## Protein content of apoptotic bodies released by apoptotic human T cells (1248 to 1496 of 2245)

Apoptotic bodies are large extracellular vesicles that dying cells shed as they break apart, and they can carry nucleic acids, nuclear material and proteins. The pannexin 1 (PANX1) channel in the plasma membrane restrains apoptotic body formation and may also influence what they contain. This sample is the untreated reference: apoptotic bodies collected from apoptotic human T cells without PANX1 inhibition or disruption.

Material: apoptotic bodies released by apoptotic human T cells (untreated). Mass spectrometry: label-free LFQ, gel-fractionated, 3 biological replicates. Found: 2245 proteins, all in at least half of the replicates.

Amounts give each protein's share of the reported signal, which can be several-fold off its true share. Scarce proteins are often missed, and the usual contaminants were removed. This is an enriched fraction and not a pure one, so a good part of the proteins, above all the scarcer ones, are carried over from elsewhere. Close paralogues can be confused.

| gene | description | share (ppm) | found in | known location |
| --- | --- | --- | --- | --- |
| MGST3 | Glutathione S-transferase 3, mitochondrial | 94 | 3/3 | mitochondrion |
| PIP4K2A | Phosphatidylinositol 5-phosphate 4-kinase type-2 alpha | 94 | 3/3 | cell membrane and nucleus |
| PSMG2 | Proteasome assembly chaperone 2 | 94 | 3/3 | nucleus |
| CISD2 | CDGSH iron-sulfur domain-containing protein 2 | 94 | 3/3 | endoplasmic reticulum and mitochondrion |
| PSMF1 | Proteasome inhibitor PI31 subunit | 94 | 3/3 | cytoplasm and endoplasmic reticulum |
| FDFT1 | Squalene synthase | 94 | 3/3 | endoplasmic reticulum |
| ERP44 | Endoplasmic reticulum resident protein 44 | 94 | 3/3 | endoplasmic reticulum |
| NDUFS2 | NADH dehydrogenase [ubiquinone] iron-sulfur protein 2, mitochondrial | 94 | 3/3 | mitochondrion |
| NPTN | Neuroplastin | 93 | 3/3 | cell membrane and postsynaptic density |
| NAPG | Gamma-soluble NSF attachment protein | 93 | 3/3 | membrane and Golgi |
| GORASP2 | Golgi reassembly-stacking protein 2 | 93 | 3/3 | Golgi and endoplasmic reticulum |
| ROCK2 | Rho-associated protein kinase 2 | 93 | 2/3 | cytoplasm and cell membrane |
| GSS | Glutathione synthetase | 93 | 2/3 |  |
| DIAPH2 | Protein diaphanous homolog 2 | 93 | 3/3 | cytoplasm and cytosol |
| RSU1 | Ras suppressor protein 1 | 92 | 3/3 |  |
| KHDRBS1 | KH domain-containing, RNA-binding, signal transduction-associated protein 1 | 92 | 3/3 | nucleus and cytoplasm |
| SPC24 | Kinetochore protein Spc24 | 92 | 3/3 | nucleus and chromosome |
| PLCB3 | 1-phosphatidylinositol 4,5-bisphosphate phosphodiesterase beta-3 | 92 | 2/3 | cytoplasm and membrane |
| BCAT2 | Branched-chain-amino-acid aminotransferase, mitochondrial | 92 | 3/3 | mitochondrion |
| CELF2 | CUGBP Elav-like family member 2 | 91 | 3/3 | nucleus and cytoplasm |
| RNASEH2C | Ribonuclease H2 subunit C | 91 | 3/3 | nucleus |
| CD38 | ADP-ribosyl cyclase/cyclic ADP-ribose hydrolase 1 | 91 | 3/3 | cell surface and membrane |
| TNPO3 | Transportin-3 | 90 | 3/3 | nucleus and cytoplasm |
| OGDH | 2-oxoglutarate dehydrogenase complex component E1 | 90 | 3/3 | mitochondrion and nucleus |
| CLPTM1L | Lipid scramblase CLPTM1L | 90 | 3/3 | endoplasmic reticulum |
| EHD1 | EH domain-containing protein 1 | 90 | 3/3 | recycling endosome membrane and early endosome membrane |
| PMPCB | Mitochondrial-processing peptidase subunit beta | 90 | 3/3 | mitochondrion |
| SRP19 | Signal recognition particle 19 kDa protein | 90 | 2/3 | cytoplasm and nucleus |
| SPC25 | Kinetochore protein Spc25 | 90 | 3/3 | nucleus and chromosome |
| HMGN2 | Non-histone chromosomal protein HMG-17 | 90 | 2/3 | nucleus and cytoplasm |
| PPA2 | Inorganic pyrophosphatase 2, mitochondrial | 90 | 3/3 | mitochondrion |
| CSK | Tyrosine-protein kinase CSK | 90 | 3/3 | cytoplasm and cell membrane |
| RPA1 | Replication protein A 70 kDa DNA-binding subunit | 89 | 3/3 | nucleus and pml body |
| RANGAP1 | Ran GTPase-activating protein 1 | 89 | 3/3 | cytoplasm and nucleus |
| GFUS | GDP-L-fucose synthase | 89 | 3/3 |  |
| ORMDL1 | ORM1-like protein 1 | 88 | 3/3 | endoplasmic reticulum |
| FXN | Frataxin, mitochondrial | 88 | 2/3 | mitochondrion and cytoplasm |
| PABPC4 | Polyadenylate-binding protein 4 | 88 | 3/3 | cytoplasm |
| TMEM126A | Transmembrane protein 126A | 88 | 3/3 | mitochondrion |
| ARHGEF2 | Rho guanine nucleotide exchange factor 2 | 88 | 3/3 | cytoplasm and cytoskeleton |
| SNRPF | Small nuclear ribonucleoprotein F | 88 | 3/3 | cytoplasm and cytosol |
| EPB41 | Protein 4.1 | 88 | 3/3 | cytoplasm and cytoskeleton |
| GPS1 | COP9 signalosome complex subunit 1 | 87 | 3/3 | cytoplasm and nucleus |
| IER3IP1 | Immediate early response 3-interacting protein 1 | 87 | 2/3 | endoplasmic reticulum |
| TMEM245 | Transmembrane protein 245 | 87 | 3/3 | membrane |
| SLC12A7 | Solute carrier family 12 member 7 | 87 | 3/3 | cell membrane |
| PKN1 | Serine/threonine-protein kinase N1 | 87 | 3/3 | cytoplasm and nucleus |
| NDUFB10 | NADH dehydrogenase [ubiquinone] 1 beta subcomplex subunit 10 | 87 | 3/3 | mitochondrion |
| FAHD1 | Oxaloacetate tautomerase FAHD1, mitochondrial | 87 | 3/3 | mitochondrion and cytoplasm |
| SAFB | Scaffold attachment factor B1 | 87 | 3/3 | nucleus |
| TM9SF3 | Transmembrane 9 superfamily member 3 | 86 | 3/3 | membrane |
| LAMTOR1 | Ragulator complex protein LAMTOR1 | 86 | 3/3 | lysosome and late endosome membrane |
| PRPF8 | Pre-mRNA-processing-splicing factor 8 | 86 | 3/3 | nucleus |
| SNRNP200 | U5 small nuclear ribonucleoprotein 200 kDa helicase | 86 | 3/3 | nucleus |
| UMPS | Uridine 5'-monophosphate synthase | 85 | 3/3 |  |
| NSF | Vesicle-fusing ATPase | 85 | 3/3 | cytoplasm |
| CIAPIN1 | Anamorsin | 85 | 3/3 | cytoplasm and nucleus |
| IST1 | IST1 homolog | 85 | 3/3 | cytoplasmic vesicle and cytoplasm |
| PPP2R2A | Serine/threonine-protein phosphatase 2A 55 kDa regulatory subunit B alpha isoform | 85 | 3/3 |  |
| ARL2 | ADP-ribosylation factor-like protein 2 | 84 | 3/3 | mitochondrion and cytoplasm |
| REXO2 | Oligoribonuclease, mitochondrial | 84 | 3/3 | mitochondrion and cytoplasm |
| DDX39A | ATP-dependent RNA helicase DDX39A | 84 | 3/3 | nucleus and cytoplasm |
| PPP1CB | Serine/threonine-protein phosphatase PP1-beta catalytic subunit | 84 | 3/3 | cytoplasm and nucleus |
| LANCL1 | Glutathione S-transferase LANCL1 | 84 | 3/3 | cytoplasm and cell membrane |
| HIGD1A | HIG1 domain family member 1A, mitochondrial | 84 | 3/3 | mitochondrion |
| MTX2 | Metaxin-2 | 84 | 3/3 | mitochondrion |
| ARL8A | ADP-ribosylation factor-like protein 8A | 84 | 3/3 | late endosome membrane and lysosome |
| KYAT3 | Kynurenine--oxoglutarate transaminase 3 | 84 | 3/3 |  |
| SAMM50 | Sorting and assembly machinery component 50 homolog | 84 | 3/3 | mitochondrion and cytoplasm |
| GHITM | Growth hormone-inducible transmembrane protein | 83 | 3/3 | mitochondrion |
| RASAL3 | RAS protein activator like-3 | 83 | 2/3 | cytoplasm and cell cortex |
| KPNA2 | Importin subunit alpha-1 | 83 | 3/3 | cytoplasm and nucleus |
| APOO | MICOS complex subunit MIC26 | 83 | 3/3 | mitochondrion and secreted |
| SLC44A1 | Choline transporter-like protein 1 | 83 | 3/3 | cell membrane and mitochondrion |
| ISOC1 | Isochorismatase domain-containing protein 1 | 82 | 3/3 |  |
| NDUFA5 | NADH dehydrogenase [ubiquinone] 1 alpha subcomplex subunit 5 | 82 | 3/3 | mitochondrion |
| IGSF8 | Immunoglobulin superfamily member 8 | 82 | 3/3 | cell membrane |
| PGM2 | Phosphopentomutase | 82 | 3/3 | cytoplasm and cytosol |
| NUDT3 | Diphosphoinositol polyphosphate phosphohydrolase 1 | 82 | 3/3 | cytoplasm and nucleus |
| PNPT1 | Polyribonucleotide nucleotidyltransferase 1, mitochondrial | 82 | 3/3 | cytoplasm and mitochondrion |
| SNX5 | Sorting nexin-5 | 82 | 3/3 | endosome and early endosome |
| CCAR2 | Cell cycle and apoptosis regulator protein 2 | 82 | 3/3 | nucleus and cytoplasm |
| CORO7 | Coronin-7 | 82 | 3/3 | Golgi and cytoplasmic vesicle |
| SEC24C | Protein transport protein Sec24C | 82 | 3/3 | cytoplasmic vesicle and copii-coated vesicle membrane |
| UGP2 | UTP--glucose-1-phosphate uridylyltransferase | 82 | 3/3 | cytoplasm |
| PEF1 | Peflin | 81 | 3/3 | cytoplasm and endoplasmic reticulum |
| MBLAC2 | Acyl-coenzyme A thioesterase MBLAC2 | 81 | 3/3 | endoplasmic reticulum and cell membrane |
| CHMP6 | Charged multivesicular body protein 6 | 81 | 3/3 | endomembrane system and endosome membrane |
| FAM136A | Protein FAM136A | 81 | 3/3 |  |
| MAP4K4 | Mitogen-activated protein kinase kinase kinase kinase 4 | 81 | 3/3 | cytoplasm |
| GNPNAT1 | Glucosamine 6-phosphate N-acetyltransferase | 81 | 3/3 | Golgi and endosome membrane |
| ERAP2 | Endoplasmic reticulum aminopeptidase 2 | 81 | 3/3 | endoplasmic reticulum |
| UNC13D | Protein unc-13 homolog D | 81 | 3/3 | cytoplasm and membrane |
| SRP9 | Signal recognition particle 9 kDa protein | 81 | 3/3 | cytoplasm |
| AARSD1 | Alanyl-tRNA editing protein Aarsd1 | 80 | 3/3 | cytoplasm |
| DYNLRB1 | Dynein light chain roadblock-type 1 | 80 | 3/3 | cytoplasm and cytoskeleton |
| PTPA | Serine/threonine-protein phosphatase 2A activator | 80 | 3/3 | cytoplasm and nucleus |
| CRKL | Crk-like protein | 80 | 3/3 |  |
| ASS1 | Argininosuccinate synthase | 80 | 2/3 | cytoplasm and cytosol |
| FAM120A | Constitutive coactivator of PPAR-gamma-like protein 1 | 80 | 2/3 | cytoplasm and cell membrane |
| THUMPD1 | THUMP domain-containing protein 1 | 80 | 2/3 |  |
| MRPL1 | Large ribosomal subunit protein uL1m | 80 | 3/3 | mitochondrion |
| RFK | Riboflavin kinase | 79 | 3/3 | cytoplasm |
| HEXB | Beta-hexosaminidase subunit beta | 79 | 3/3 | lysosome and cytoplasmic vesicle |
| NUP43 | Nucleoporin Nup43 | 79 | 2/3 | chromosome and centromere |
| BCCIP | BRCA2 and CDKN1A-interacting protein | 78 | 3/3 | nucleus and cytoplasm |
| AMPD2 | AMP deaminase 2 | 78 | 3/3 |  |
| ITGB2 | Integrin beta-2 | 78 | 3/3 | cell membrane and membrane raft |
| BPNT2 | Golgi-resident adenosine 3',5'-bisphosphate 3'-phosphatase | 78 | 3/3 | Golgi |
| EMC7 | Endoplasmic reticulum membrane protein complex subunit 7 | 78 | 3/3 | endoplasmic reticulum |
| ACAD9 | Complex I assembly factor ACAD9, mitochondrial | 78 | 3/3 | mitochondrion |
| MPP1 | 55 kDa erythrocyte membrane protein | 78 | 3/3 | cell membrane and cell projection |
| UBE2S | Ubiquitin-conjugating enzyme E2 S | 78 | 3/3 |  |
| NMT1 | Glycylpeptide N-tetradecanoyltransferase 1 | 78 | 3/3 | cytoplasm and cytosol |
| APBB1IP | Amyloid beta A4 precursor protein-binding family B member 1-interacting protein | 77 | 3/3 | cell membrane and cell projection |
| LRBA | Lipopolysaccharide-responsive and beige-like anchor protein | 77 | 3/3 | cell membrane and endoplasmic reticulum |
| CPNE3 | Copine-3 | 77 | 3/3 | nucleus and cytoplasm |
| SUPT16H | FACT complex subunit SPT16 | 77 | 3/3 | nucleus and chromosome |
| LRRC57 | Leucine-rich repeat-containing protein 57 | 77 | 3/3 | membrane |
| THOP1 | Thimet oligopeptidase | 77 | 2/3 | cytoplasm |
| RACGAP1 | Rac GTPase-activating protein 1 | 77 | 2/3 | nucleus and cytoplasm |
| HCFC1 | Host cell factor 1 | 77 | 3/3 | cytoplasm and nucleus |
| ZC3HAV1L | Zinc finger CCCH-type antiviral protein 1-like | 77 | 2/3 |  |
| RPA2 | Replication protein A 32 kDa subunit | 77 | 3/3 | nucleus and pml body |
| DRG2 | Developmentally-regulated GTP-binding protein 2 | 77 | 3/3 | nucleus and cytoplasm |
| AP2S1 | AP-2 complex subunit sigma | 76 | 2/3 | cell membrane and membrane |
| GFPT1 | Glutamine--fructose-6-phosphate aminotransferase [isomerizing] 1 | 76 | 3/3 |  |
| IPO9 | Importin-9 | 76 | 3/3 | cytoplasm and nucleus |
| ALDH18A1 | Delta-1-pyrroline-5-carboxylate synthase | 76 | 3/3 | mitochondrion |
| SLC25A22 | Mitochondrial glutamate carrier 1 | 76 | 3/3 | mitochondrion |
| PDXP | Chronophin | 76 | 3/3 | cytoplasm and cytosol |
| DCTPP1 | dCTP pyrophosphatase 1 | 76 | 3/3 | mitochondrion and nucleus |
| PGAM5 | Serine/threonine-protein phosphatase PGAM5, mitochondrial | 76 | 3/3 | mitochondrion |
| MAP2K1 | Dual specificity mitogen-activated protein kinase kinase 1 | 75 | 3/3 | cytoplasm and cytoskeleton |
| NPC2 | NPC intracellular cholesterol transporter 2 | 75 | 3/3 | secreted and endoplasmic reticulum |
| ETHE1 | Persulfide dioxygenase ETHE1, mitochondrial | 75 | 3/3 | cytoplasm and nucleus |
| NDUFS1 | NADH-ubiquinone oxidoreductase 75 kDa subunit, mitochondrial | 75 | 3/3 | mitochondrion |
| SCRN1 | Secernin-1 | 75 | 3/3 | cytoplasm |
| SLC38A2 | Sodium-coupled neutral amino acid symporter 2 | 75 | 3/3 | cell membrane |
| SF3B6 | Splicing factor 3B subunit 6 | 74 | 2/3 | nucleus |
| CHMP4B | Charged multivesicular body protein 4b | 74 | 3/3 | cytoplasm and cytosol |
| FAM3C | Protein FAM3C | 74 | 2/3 | secreted and cytoplasmic vesicle |
| FKBP11 | Peptidyl-prolyl cis-trans isomerase FKBP11 | 74 | 3/3 | membrane |
| LRRC47 | Leucine-rich repeat-containing protein 47 | 74 | 3/3 |  |
| RCSD1 | CapZ-interacting protein | 74 | 3/3 |  |
| XPO7 | Exportin-7 | 74 | 3/3 | cytoplasm and nucleus |
| NQO2 | Ribosyldihydronicotinamide dehydrogenase [quinone] | 74 | 3/3 | cytoplasm |
| COPS5 | COP9 signalosome complex subunit 5 | 74 | 3/3 | cytoplasm and cytosol |
| MACROH2A1 | Core histone macro-H2A.1 | 74 | 3/3 | nucleus and chromosome |
| SH3GLB2 | Endophilin-B2 | 74 | 3/3 | cytoplasm |
| NIF3L1 | NIF3-like protein 1 | 73 | 3/3 | cytoplasm and nucleus |
| EFTUD2 | 116 kDa U5 small nuclear ribonucleoprotein component | 73 | 3/3 | nucleus |
| NUP205 | Nuclear pore complex protein Nup205 | 73 | 3/3 | nucleus and nuclear pore complex |
| MCM5 | DNA replication licensing factor MCM5 | 73 | 3/3 | nucleus and chromosome |
| UBE2K | Ubiquitin-conjugating enzyme E2 K | 73 | 2/3 | cytoplasm |
| HIBADH | 3-hydroxyisobutyrate dehydrogenase, mitochondrial | 73 | 3/3 | mitochondrion |
| PLCG2 | 1-phosphatidylinositol 4,5-bisphosphate phosphodiesterase gamma-2 | 73 | 3/3 | membrane raft |
| CPPED1 | Serine/threonine-protein phosphatase CPPED1 | 73 | 3/3 | cytoplasm |
| RBBP7 | Histone-binding protein RBBP7 | 73 | 3/3 | nucleus |
| NDUFS8 | NADH dehydrogenase [ubiquinone] iron-sulfur protein 8, mitochondrial | 73 | 2/3 | mitochondrion |
| CDK2 | Cyclin-dependent kinase 2 | 73 | 3/3 | cytoplasm and cytoskeleton |
| NEK9 | Serine/threonine-protein kinase Nek9 | 73 | 3/3 | cytoplasm and nucleus |
| FECH | Ferrochelatase, mitochondrial | 72 | 3/3 | mitochondrion |
| SLC1A4 | Neutral amino acid transporter A | 72 | 3/3 | membrane and melanosome |
| ANO6 | Anoctamin-6 | 72 | 3/3 | cell membrane |
| MRPS7 | Small ribosomal subunit protein uS7m | 72 | 3/3 | mitochondrion |
| USP11 | Ubiquitin carboxyl-terminal hydrolase 11 | 72 | 3/3 | nucleus and cytoplasm |
| KGD4 | Alpha-ketoglutarate dehydrogenase component 4 | 72 | 2/3 | mitochondrion |
| TOMM34 | Mitochondrial import receptor subunit TOM34 | 72 | 3/3 | cytoplasm and mitochondrion |
| DBN1 | Drebrin | 72 | 2/3 | cytoplasm and cell projection |
| SFT2D2 | Vesicle transport protein SFT2B | 72 | 2/3 | membrane |
| PPM1A | Protein phosphatase 1A | 72 | 3/3 | nucleus and cytoplasm |
| HDAC2 | Histone deacetylase 2 | 72 | 3/3 | nucleus and cytoplasm |
| TSG101 | Tumor susceptibility gene 101 protein | 72 | 3/3 | cytoplasm and early endosome membrane |
| MTREX | Exosome RNA helicase MTR4 | 72 | 3/3 | nucleus and nucleoplasm |
| RNASEH2B | Ribonuclease H2 subunit B | 72 | 3/3 | nucleus |
| VAMP7 | Vesicle-associated membrane protein 7 | 71 | 3/3 | cytoplasmic vesicle and secretory vesicle membrane |
| USO1 | General vesicular transport factor p115 | 71 | 3/3 | cytoplasm and cytosol |
| PRPF40A | Pre-mRNA-processing factor 40 homolog A | 71 | 2/3 | nucleus |
| MAPK3 | Mitogen-activated protein kinase 3 | 71 | 3/3 | cytoplasm and nucleus |
| PPM1G | Protein phosphatase 1G | 71 | 3/3 | cytoplasm and membrane |
| PUF60 | Poly(U)-binding-splicing factor PUF60 | 71 | 3/3 | nucleus |
| ASNS | Asparagine synthetase [glutamine-hydrolyzing] | 71 | 3/3 |  |
| PM20D2 | Xaa-Arg dipeptidase | 71 | 3/3 |  |
| YKT6 | Synaptobrevin homolog YKT6 | 71 | 3/3 | cytoplasm and cytosol |
| HK1 | Hexokinase-1 | 71 | 3/3 | mitochondrion and cytoplasm |
| DNAJB11 | DnaJ homolog subfamily B member 11 | 71 | 3/3 | endoplasmic reticulum |
| VPS28 | Vacuolar protein sorting-associated protein 28 homolog | 71 | 3/3 | cell membrane and late endosome membrane |
| COX7A2 | Cytochrome c oxidase subunit 7A2, mitochondrial | 70 | 2/3 | mitochondrion |
| SHMT1 | Serine hydroxymethyltransferase, cytosolic | 70 | 3/3 | cytoplasm |
| TBCE | Tubulin-specific chaperone E | 70 | 3/3 | cytoplasm and cytoskeleton |
| GOLGA7 | Golgin subfamily A member 7 | 70 | 3/3 | Golgi |
| ARL3 | ADP-ribosylation factor-like protein 3 | 70 | 2/3 | Golgi and cytoplasm |
| TTI1 | TELO2-interacting protein 1 homolog | 70 | 2/3 | cytoplasm |
| POLR2H | DNA-directed RNA polymerases I, II, and III subunit RPABC3 | 70 | 3/3 | nucleus and nucleolus |
| AP2M1 | AP-2 complex subunit mu | 70 | 3/3 | cell membrane and membrane |
| MPZL1 | Myelin protein zero-like protein 1 | 70 | 3/3 | membrane |
| SLC12A2 | Solute carrier family 12 member 2 | 69 | 3/3 | basolateral cell membrane |
| SCAMP2 | Secretory carrier-associated membrane protein 2 | 69 | 2/3 | Golgi and recycling endosome membrane |
| CDK5 | Cyclin-dependent kinase 5 | 69 | 3/3 | cytoplasm and nucleus |
| VAPB | Vesicle-associated membrane protein-associated protein B/C | 69 | 3/3 | endoplasmic reticulum |
| ACTL6A | Actin-like protein 6A | 68 | 3/3 | nucleus |
| RDH11 | Retinol dehydrogenase 11 | 68 | 3/3 | endoplasmic reticulum |
| NDUFA7 | NADH dehydrogenase [ubiquinone] 1 alpha subcomplex subunit 7 | 68 | 3/3 | mitochondrion |
| RALY | RNA-binding protein Raly | 68 | 2/3 | nucleus |
| LYPLAL1 | Lysophospholipase-like protein 1 | 68 | 3/3 | cytoplasm and cytosol |
| ACACA | Acetyl-CoA carboxylase 1 | 68 | 3/3 | cytoplasm and cytosol |
| ADI1 | Acireductone dioxygenase | 68 | 3/3 | cytoplasm and nucleus |
| RNF213 | E3 ubiquitin-protein ligase RNF213 | 68 | 3/3 | cytoplasm and cytosol |
| SMC2 | Structural maintenance of chromosomes protein 2 | 68 | 3/3 | nucleus and cytoplasm |
| STAT1 | Signal transducer and activator of transcription 1-alpha/beta | 68 | 3/3 | cytoplasm and nucleus |
| SEC13 | Protein SEC13 homolog | 68 | 3/3 | cytoplasmic vesicle and copii-coated vesicle membrane |
| SNX6 | Sorting nexin-6 | 68 | 3/3 | early endosome and early endosome membrane |
| MCM3 | DNA replication licensing factor MCM3 | 67 | 3/3 | nucleus and chromosome |
| STK26 | Serine/threonine-protein kinase 26 | 67 | 3/3 | cytoplasm and Golgi |
| VASP | Vasodilator-stimulated phosphoprotein | 67 | 3/3 | cytoplasm and cytoskeleton |
| CBX5 | Chromobox protein homolog 5 | 67 | 3/3 | nucleus and chromosome |
| NPLOC4 | Nuclear protein localization protein 4 homolog | 67 | 3/3 | cytoplasm and cytosol |
| GRAP2 | GRB2-related adapter protein 2 | 67 | 3/3 | nucleus and cytoplasm |
| ATP6V1D | V-type proton ATPase subunit D | 67 | 3/3 | membrane and cytoplasmic vesicle |
| UBE2L6 | Ubiquitin/ISG15-conjugating enzyme E2 L6 | 67 | 2/3 |  |
| RIDA | 2-iminobutanoate/2-iminopropanoate deaminase | 67 | 2/3 | cytoplasm and nucleus |
| USP24 | Ubiquitin carboxyl-terminal hydrolase 24 | 67 | 3/3 |  |
| CLINT1 | Clathrin interactor 1 | 67 | 3/3 | cytoplasm and perinuclear region |
| TRAPPC1 | Trafficking protein particle complex subunit 1 | 67 | 3/3 | Golgi and endoplasmic reticulum |
| AP3S1 | AP-3 complex subunit sigma-1 | 67 | 3/3 | Golgi and cytoplasmic vesicle membrane |
| NDUFAF4 | NADH dehydrogenase [ubiquinone] 1 alpha subcomplex assembly factor 4 | 66 | 2/3 | mitochondrion and membrane |
| CALU | Calumenin | 66 | 3/3 | endoplasmic reticulum and Golgi |
| SRP54 | Signal recognition particle subunit SRP54 | 66 | 2/3 | nucleus and cytoplasm |
| PITRM1 | Presequence protease, mitochondrial | 66 | 3/3 | mitochondrion |
| DRAP1 | Dr1-associated corepressor | 66 | 3/3 | nucleus |
| HNRNPUL1 | Heterogeneous nuclear ribonucleoprotein U-like protein 1 | 66 | 2/3 | nucleus |
| PRPSAP1 | Phosphoribosyl pyrophosphate synthase-associated protein 1 | 66 | 3/3 |  |
| IFITM1/IFITM3/IFITM2 | Interferon-induced transmembrane protein 1 | 65 | 3/3 | cell membrane and lysosome |
| MTHFD1L | Monofunctional C1-tetrahydrofolate synthase, mitochondrial | 65 | 3/3 | mitochondrion |
| COX20 | Cytochrome c oxidase assembly protein COX20, mitochondrial | 65 | 2/3 | mitochondrion |
| NRM | Nurim | 65 | 3/3 | nucleus |
| ACYP1 | Acylphosphatase-1 | 65 | 3/3 |  |
| WBP2 | WW domain-binding protein 2 | 65 | 3/3 | cytoplasm and nucleus |
| ERI3 | ERI1 exoribonuclease 3 | 65 | 3/3 |  |
| PDCL3 | Phosducin-like protein 3 | 65 | 2/3 | cytoplasm and perinuclear region |
| VCL | Vinculin | 64 | 3/3 | cell membrane and cell junction |
| PHPT1 | 14 kDa phosphohistidine phosphatase | 64 | 3/3 | cytoplasm |
| POMP | Proteasome maturation protein | 64 | 3/3 | cytoplasm and cytosol |
| NUP93 | Nuclear pore complex protein Nup93 | 64 | 3/3 | nucleus and nuclear pore complex |
| IGF2BP1 | Insulin-like growth factor 2 mRNA-binding protein 1 | 64 | 3/3 | nucleus and cytoplasm |
| FAF1 | FAS-associated factor 1 | 64 | 3/3 | nucleus |
| SV2A | Synaptic vesicle glycoprotein 2A | 64 | 3/3 | presynapse and cytoplasmic vesicle |
| SAAL1 | Protein SAAL1 | 64 | 2/3 | nucleus |